Tripartite motif-containing protein 59 (Trim59) in Mus musculus

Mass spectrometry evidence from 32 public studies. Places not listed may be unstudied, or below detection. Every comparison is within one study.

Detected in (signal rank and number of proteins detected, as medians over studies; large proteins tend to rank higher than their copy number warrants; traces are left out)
• spinal cord stem cell cultures [rank 940 of 7700 (1 study)]
• primary myoblasts [rank 900 of 6000 (1 study)]
• GT1-7 cells [rank 2600 of 3700 (1 study)]
• small cell lung cancer cells [rank 3300 of 5700 (1 study)]
• naive CD4+ T cells [rank 2900 of 4500 (1 study)]
• B cells [rank 3800 of 6800 (2 studies, 3300 to 4400)]
• C2C12 cells [rank 4000 of 7200 (1 study)]
• cytotoxic T cells [rank 4000 of 6600 (1 study)]
• spleen [rank 4600 of 8600 (2 studies, 3900 to 5400)]
• embryonic fibroblasts [rank 4600 of 8000 (6 studies, 3500 to 5600)]
• CD8 T cells [rank 4200 of 6700 (2 studies, 4100 to 4400)]
• lung fibroblasts [rank 4700 of 7100 (1 study)]
• NIH-3T3 cells [rank 4700 of 6800 (1 study)]
• ML-1 cells [rank 4900 of 7100 (1 study)]
• T cells [rank 5100 of 7400 (1 study)]
• MIN6 cells [rank 5400 of 8300 (1 study)]
• fibroblasts [rank 5300 of 7900 (1 study)]

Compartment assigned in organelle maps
• endoplasmic reticulum and golgi apparatus [E14TG2a cells]

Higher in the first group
• MYCi361 vs untreated, both activated — primary B cells from mouse lymph nodes — 2.4x (n=3)
• DSS colitis day 10 vs healthy — decellularized extracellular matrix of colon from mice — 3x (n=5)
• DSS colitis day 80 vs healthy — decellularized extracellular matrix of colon from mice — 4.6x (n=5)
• CRM12 C. rodentium-attached cells (6 dpi) vs uninfected — EpCAM+ colonic epithelial cells sorted from distal colon of C57BL/6 mice — 1.4x (n=3)
• CYLD-deficient vs wild-type, day 4 of reprogramming — mouse embryonic fibroblasts and early iPSC colonies during reprogramming with Yamanaka factors — 1.6x (n=3)
• 120 h vs 0 h — mouse embryonic stem cell-derived gastruloids — quantified only in 120 h (n=3)
• hypoxia vs normoxia, wild type — murine T cells — 1.7x (n=4)

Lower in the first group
• LPS + IL-4 stimulation vs naive — primary B cells from mouse lymph nodes, activated in culture — 4.3x (n=3)
• activated vs naive — primary B cells from mouse lymph nodes — 14x (n=3)
• LPS and IL-4 (24 h) vs naive — CD19+ B cells sorted from lymph nodes of adult C57BL/6 mice — 6.3x (n=3)
• TLR9 ligand added vs none, in wild-type B cells stimulated with anti-IgM and anti-CD40 — splenic CD23+ B cells from mice, purified and stimulated in vitro — 1.4x (n=4)
• TLR9 ligand added vs none, in Rock1 knockout B cells stimulated with anti-IgM and anti-CD40 — splenic CD23+ B cells from mice, purified and stimulated in vitro — 1.4x (n=4)
• anti-CD40 (40 h) vs naive — B cells purified from lymph nodes of adult C57BL/6 mice — 2.2x (n=3)
• anti-CD40 + IL-4 (40 h) vs naive — B cells purified from lymph nodes of adult C57BL/6 mice — 3.8x (n=3)
• anti-IgM (40 h) vs naive — B cells purified from lymph nodes of adult C57BL/6 mice — 3.3x (n=3)
• anti-IgM + anti-CD40 (40 h) vs naive — B cells purified from lymph nodes of adult C57BL/6 mice — 4.4x (n=3); this study has 2 more such comparisons
• Dot1l knockout vs wild type — mouse CD8 T cells activated and expanded in culture for 8 days — 1.7x (n=4)
• C. rodentium-attached vs non-attached cells, wild-type infection at 6 dpi — EpCAM+ colonic epithelial cells sorted from distal colon of C57BL/6 mice — 2.1x (n=3)
• day 3 vs day 0 of reprogramming, CYLD-deficient — mouse embryonic fibroblasts and early iPSC colonies during reprogramming with Yamanaka factors — 2x (n=3)
• LPS (24 h) vs untreated, in Kdm5b knockout cells — immortalized adult-derived mouse microglial (IMG) cells — 1.5x (n=3)
• IgE and IL-4 vs untreated — cultured primary mouse mast cells — quantified only in untreated (n=4)
• IL-4 and IL-33 vs untreated — cultured primary mouse mast cells — 2.8x (n=4)
• 4 weeks vs 1 week of age — spleen of C57BL/6J mice — 1.8x (n=10)
• Mov10l1 conditional knockout vs littermate control — testes of adult mice — quantified only in Control (n=5)